Title: Aminopeptidase (enpep), Danio rerio [B8JIB4]

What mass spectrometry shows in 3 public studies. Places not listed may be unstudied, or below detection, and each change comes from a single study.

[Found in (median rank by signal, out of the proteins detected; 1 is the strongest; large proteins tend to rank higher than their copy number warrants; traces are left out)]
  gut — rank 250 of 480 (1 study)
  gastrointestinal tract — rank 910 of 1700 (1 study)
  larval trunk — rank 3900 of 5700 (1 study)